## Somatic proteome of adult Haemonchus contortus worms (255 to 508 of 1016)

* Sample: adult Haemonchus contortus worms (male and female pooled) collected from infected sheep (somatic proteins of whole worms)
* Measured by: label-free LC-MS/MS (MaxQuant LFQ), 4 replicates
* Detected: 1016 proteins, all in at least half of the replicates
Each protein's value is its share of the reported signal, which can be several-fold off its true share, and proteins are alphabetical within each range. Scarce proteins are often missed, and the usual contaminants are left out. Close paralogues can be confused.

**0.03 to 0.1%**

| id | description |
| --- | --- |
| HCON_00001330 | finger domain containing protein |
| HCON_00003795 | protein S17e domain containing protein |
| HCON_00004010 | protein L24e domain containing protein |
| HCON_00004780 | domain containing protein |
| HCON_00004790 | protein L30 and Ribosomal protein L30p L7e domain containing protein |
| HCON_00005660 | C1A domain containing protein |
| HCON_00005840 | C1A domain containing protein |
| HCON_00005900 | C1A domain containing protein |
| HCON_00005980 | C1A domain containing protein |
| HCON_00006090 | C1A domain containing protein |
| HCON_00007000 | protein product |
| HCON_00008050 | domain containing protein |
| HCON_00008300 | binding protein domain containing protein |
| HCON_00008440 | 7 protein domain containing protein |
| HCON_00008450 | protein L15 domain containing protein |
| HCON_00008710 | shock protein Hsp20 domain containing protein |
| HCON_00008820 | domain containing protein |
| HCON_00011160 | 1 LYR protein domain containing protein |
| HCON_00016400 | mismatch repair protein MutS domain containing protein |
| HCON_00016860 | protein product |
| HCON_00017110 | oxidoreductase domain containing protein |
| HCON_00018810 | oxidoreductase domain containing protein |
| HCON_00021810 | protein L31e domain containing protein |
| HCON_00023730 | oxidoreductase domain containing protein |
| HCON_00024210 | leucine-rich nuclear phosphoprotein 32 |
| HCON_00025965 | c1 domain containing protein |
| HCON_00025980 | hydrolase and Clathrin adaptor domain containing protein |
| HCON_00026960 | protein product |
| HCON_00027690 | dehydrogenase reductase SDR domain containing protein |
| HCON_00027910 | keto reductase domain containing protein |
| HCON_00027970 | protein S19e domain containing protein |
| HCON_00029310 | protein L1 domain containing protein |
| HCON_00029730 | C1A domain containing protein |
| HCON_00029980 | protein product |
| HCON_00030060 | oxidoreductase B15 subunit |
| HCON_00030120 | domain containing protein |
| HCON_00030525 | transfer flavoprotein domain containing protein |
| HCON_00031010 | inhibitor I29 and Peptidase C1A domain containing protein |
| HCON_00031810 | protein L22 L17 domain containing protein |
| HCON_00032425 | Phox Bem1p and Glycosyl transferase domain containing protein |
| HCON_00033230 | protein product |
| HCON_00035610 | ribonucleoprotein and Adenylate kinase domain containing protein |
| HCON_00036210 | domain containing protein |
| HCON_00037815 | domain containing protein |
| HCON_00037980 | L-lactate dehydrogenase domain containing protein |
| HCON_00038460 | dehydrogenase [ubiquinone] 1 domain containing protein |
| HCON_00042420 | domain containing protein |
| HCON_00042810 | dismutase domain containing protein |
| HCON_00046820 | Cpn60 TCP-1 domain containing protein |
| HCON_00046930 | protein product |
| HCON_00047410 | protein CBG21978 |
| HCON_00051550 | protein product |
| HCON_00052690 | domain containing protein |
| HCON_00053490 | protein product |
| HCON_00053860 | domain containing protein |
| HCON_00055790 | specific 2-hydroxyacid dehydrogenase domain containing protein |
| HCON_00056600 | S-transferase domain containing protein |
| HCON_00057610 | protein CBG22845 |
| HCON_00057780 | dehydrogenase domain containing protein |
| HCON_00057885 | protein product |
| HCON_00060770 | protein product |
| HCON_00061150 | oxidoreductase domain containing protein |
| HCON_00061500 | protein L32e domain containing protein |
| HCON_00065080 | protein product |
| HCON_00065630 | domain containing protein |
| HCON_00067260 | domain containing protein |
| HCON_00067400 | protein product |
| HCON_00067670 |  |
| HCON_00067680 | inhibitor I8 domain containing protein |
| HCON_00071240 | domain containing protein |
| HCON_00071600 | domain containing protein |
| HCON_00072290 | glycoprotein domain containing protein |
| HCON_00073290 | protein CBG03596 |
| HCON_00075300 | light chain domain containing protein |
| HCON_00075840 | protein product |
| HCON_00076030 | epimerase dehydratase domain containing protein |
| HCON_00076810 | RNA helicase domain containing protein |
| HCON_00077030 | protein domain containing protein |
| HCON_00077290 | shock protein 70 domain containing protein |
| HCON_00078170 | lipid-recognition domain containing protein |
| HCON_00078395 | PriB single-strand DNA-binding domain containing protein |
| HCON_00079480 | Homology and Ribosomal protein S3 domain containing protein |
| HCON_00080290 | biosynthesis domain containing protein |
| HCON_00080880 | of unknown function DUF953 domain containing protein |
| HCON_00081640 | substrate solute carrier domain containing protein |
| HCON_00081890 | synthase domain containing protein |
| HCON_00083060 | protein product |
| HCON_00083990 | protein product |
| HCON_00085070 | domain containing protein |
| HCON_00086180 | protein CBG15183 |
| HCON_00086980 | and ATP-citrate lyase succinyl-CoA ligase domain containing protein |
| HCON_00091250 | uridylyltransferase domain containing protein |
| HCON_00091550 | protein L3 domain containing protein |
| HCON_00095380 | protein S7 domain containing protein |
| HCON_00096180 | beta gamma domain containing protein |
| HCON_00096950 | protein L22e domain containing protein |
| HCON_00098180 | anhydrase domain containing protein |
| HCON_00098990 | protein product |
| HCON_00099070 | rab acceptor PRA1 domain containing protein |
| HCON_00099630 | oxidoreductase domain containing protein |
| HCON_00101310 | transferase and Aldehyde dehydrogenase domain containing protein |
| HCON_00101480 | protein product |
| HCON_00101920 | AMP deaminase domain containing protein |
| HCON_00104070 | I domain containing protein |
| HCON_00104180 | type B domain containing protein |
| HCON_00105130 | protein L34e domain containing protein |
| HCON_00105180 | dehydrogenase GroES and Alcohol dehydrogenase domain containing protein |
| HCON_00105270 | protein product |
| HCON_00106700 | protein product |
| HCON_00109720 | hydroperoxide reductase Thiol specific antioxidant Mal allergen domain containing protein |
| HCON_00110920 |  |
| HCON_00111660 | protein product |
| HCON_00111710 | protein product |
| HCON_00111740 | protein product |
| HCON_00112110 | region and Heat shock protein Hsp90 domain containing protein, partial |
| HCON_00114930 | shock protein Hsp20 domain containing protein |
| HCON_00116280 | recognition motif and Polyadenylate-binding protein Hyperplastic disc protein domain containing protein |
| HCON_00117750 | protein product |
| HCON_00118740 | protein S13 domain containing protein |
| HCON_00119180 | SAR superfamily domain containing protein |
| HCON_00119340 | protein S25 domain containing protein |
| HCON_00122420 | ubiquitin ligase and Ubiquitin-associated translation elongation factor EF1B and HECT domain containing protein |
| HCON_00124350 | dehydrogenase reductase SDR domain containing protein, partial |
| HCON_00125370 |  |
| HCON_00125900 | type I inositol-1,4,5-trisphosphate |
| HCON_00126650 | complex I subunit domain containing protein |
| HCON_00126740 | protein product |
| HCON_00127500 | SAP domain containing protein |
| HCON_00128780 | cytochrome c |
| HCON_00129900 | domain containing protein |
| HCON_00131410 | protein product |
| HCON_00132130 | M20 domain containing protein |
| HCON_00132940 | protein product |
| HCON_00132990 | dependent oxidoreductase domain containing protein |
| HCON_00134090 | M1 domain containing protein |
| HCON_00134220 | actin-binding and Spectrin repeat and Pleckstrin homology domain containing protein |
| HCON_00134340 | domain containing protein |
| HCON_00135300 | protein product |
| HCON_00136340 | domain containing protein |
| HCON_00140840 | protein product |
| HCON_00141140 | domain containing protein |
| HCON_00142510 | shock protein Hsp20 domain containing protein |
| HCON_00143120 | domain containing protein |
| HCON_00145540 | domain containing protein |
| HCON_00145980 | dehydrogenase GroES and Alcohol dehydrogenase domain containing protein |
| HCON_00146110 | lipoyl attachment and E3 binding and 2-oxoacid dehydrogenase acyltransferase domain containing protein |
| HCON_00149810 | repeat and Immunoglobulin I-set domain containing protein |
| HCON_00150940 | domain containing protein |
| HCON_00151650 |  |
| HCON_00152610 | inhibitor I25 domain containing protein |
| HCON_00153230 | protease precursor |
| HCON_00153580 | embryogenesis abundant protein and Protein-tyrosine phosphatase domain containing protein |
| HCON_00153740 | domain containing protein |
| HCON_00155830 |  |
| HCON_00156170 | protein product |
| HCON_00156240 | M1 domain containing protein |
| HCON_00156270 | aminopeptidase H11-4, isoform 4 |
| HCON_00156280 |  |
| HCON_00158340 | bd ubiquinol oxidase domain containing protein |
| HCON_00163260 | protein L13 domain containing protein |
| HCON_00164530 | isopropylmalate dehydrogenase domain containing protein |
| HCON_00165430 | protein product |
| HCON_00165610 | domain containing protein |
| HCON_00166940 | shock protein Hsp20 domain containing protein |
| HCON_00167060 | protein product |
| HCON_00177100 | protein product |
| HCON_00184420 | domain containing protein |
| HCON_00184500 | transport protein and Vitellinogen and von Willebrand factor domain containing protein |
| HCON_00184615 | binding protein domain containing protein |
| HCON_00184690 | and Intermediate filament domain containing protein |
| HCON_00185110 | of unknown function DB domain containing protein |
| HCON_00187110 | hand domain containing protein |
| HCON_00189410 | domain containing protein |
| HCON_00189600 | shock protein 70 domain containing protein |
| HCON_00189830 | and Myosin head and IQ calmodulin-binding region and Myosin tail domain containing protein |
| HCON_00190410 |  |
| HCON_00192250 | triple helix repeat and Type 4 procollagen domain containing protein |
| HCON_00193390 | sheath CABYR-binding protein |
| HCON_00194290 | protein product |

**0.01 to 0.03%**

| gene or accession | protein name |
| --- | --- |
| HCON_00001860 | TFG box motifs domain containing protein |
| HCON_00002800 | oxidoreductase domain containing protein |
| HCON_00003580 | protein product |
| HCON_00003590 | domain containing protein |
| HCON_00004060 | Dicer protein and Stem cell self-renewal protein Piwi domain containing protein |
| HCON_00004590 |  |
| HCON_00006140 | C1A domain containing protein |
| HCON_00006930 | protein product |
| HCON_00008280 | cuticle collagen and Collagen triple helix repeat domain containing protein |
| HCON_00010880 | domain containing protein |
| HCON_00011310 | inner membrane protein Mitofilin domain containing protein |
| HCON_00015620 | dehydrogenase reductase SDR domain containing protein |
| HCON_00016670 | protein CBG12683 |
| HCON_00017920 | cis-trans isomerase domain containing protein |
| HCON_00019830 | protein HCOI_01081400 |
| HCON_00020740 | MBR-related protein domain containing protein |
| HCON_00024670 | transport factor 2 domain containing protein |
| HCON_00026230 | recognition motif domain containing protein |
| HCON_00027230 | DP1 and HVA22 related protein domain containing protein |
| HCON_00030130 | protein product |
| HCON_00034660 | protein product |
| HCON_00035290 | Homology domain containing protein |
| HCON_00039170 | polypeptide-associated complex NAC domain containing protein |
| HCON_00039940 | sulphur-containing domain containing protein |
| HCON_00040240 | cis-trans isomerase domain containing protein |
| HCON_00041070 | Cpn60 TCP-1 domain containing protein |
| HCON_00043670 | isotype 2 |
| HCON_00046510 | domain containing protein |
| HCON_00046910 | glycosyltransferase 48kDa subunit domain containing protein |
| HCON_00053730 | domain containing protein |
| HCON_00054720 | domain containing protein |
| HCON_00059280 | synthase domain containing protein |
| HCON_00059900 | Cpn60 TCP-1 domain containing protein |
| HCON_00063240 | protein product |
| HCON_00063655 | enzyme domain containing protein |
| HCON_00064490 | and ATP-citrate lyase succinyl-CoA ligase domain containing protein |
| HCON_00065770 | inner membrane translocase complex domain containing protein |
| HCON_00073740 | protein product |
| HCON_00074520 | B domain containing protein |
| HCON_00077300 | component region PCI and 26S proteasome regulatory subunit domain containing protein |
| HCON_00080430 | Cpn60 TCP-1 domain containing protein |
| HCON_00081410 | protein product |
| HCON_00081600 | sulphur-containing domain containing protein |
| HCON_00085640 | synthesis factor and Translation elongation factor EFTu EF1A domain containing protein |
| HCON_00088970 | domain containing protein |
| HCON_00091050 | domain containing protein |
| HCON_00094870 | Cpn60 TCP-1 domain containing protein |
| HCON_00099090 | protein product |
| HCON_00100710 | protein product |
| HCON_00104060 | dehydrogenase GMP reductase and Cystathionine beta-synthase domain containing protein |
| HCON_00106705 | protein product |
| HCON_00109570 | protein PEBP domain containing protein |
| HCON_00111040 | protein product |
| HCON_00111490 | domain containing protein |
| HCON_00118200 | Cpn60 TCP-1 domain containing protein |
| HCON_00137170 | processing domain containing protein |
| HCON_00137510 | domain containing protein |
| HCON_00141580 | inhibitor I2 domain containing protein |
| HCON_00142490 | dehydrogenase and Acyl-CoA oxidase dehydrogenase domain containing protein |
| HCON_00142800 | C1A domain containing protein |
| HCON_00153650 | gp25L p24 domain containing protein |
| HCON_00156810 | and G2 nidogen fibulin G2F and EGF calcium-binding and EGF and Low-density lipoprotein receptor domain containing protein |
| HCON_00158670 | lyase phosphorylmutase and Malate synthase domain containing protein |
| HCON_00158940 | protein product |
| HCON_00164700 | protein product |
| HCON_00166570 | membrane glycoprotein (Lamp) CD68 domain containing protein |
| HCON_00166580 | protein product |
| HCON_00167500 | acid phosphatase domain containing protein |
| HCON_00168670 | protein L28e domain containing protein |
| HCON_00185630 | domain containing protein |
| HCON_00185940 | protein product |
| HCON_00186000 | phosphate-dependent enzyme domain containing protein |
| HCON_00188530 | dehydrogenase PNT and NAD(P) transhydrogenase domain containing protein |
| HCON_00193510 | protein product |
| P50719 | Tubulin alpha chain |